**Danio rerio coq7 (5-demethoxyubiquinone hydroxylase, mitochondrial)**

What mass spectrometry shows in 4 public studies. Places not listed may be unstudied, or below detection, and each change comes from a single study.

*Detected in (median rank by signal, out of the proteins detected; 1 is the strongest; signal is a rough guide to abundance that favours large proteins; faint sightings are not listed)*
- ventricle; no. 560 of 5000 (1 study)
- atrium; no. 1000 of 5300 (1 study)
- larval trunk; no. 2100 of 5700 (1 study)
- PAC2 cells; no. 3100 of 6400 (1 study)
- larva; no. 3100 of 6000 (1 study)

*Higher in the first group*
- zebrafish PAC2 embryonic cell line cultured cells | day 14 (stationary phase) vs day 8 (exponential phase) | 1.8-fold (n=4)
- zebrafish PAC2 embryonic cell line cultured cells | day 28 (late stationary phase) vs day 4 (early exponential phase) | 2.3-fold (n=3)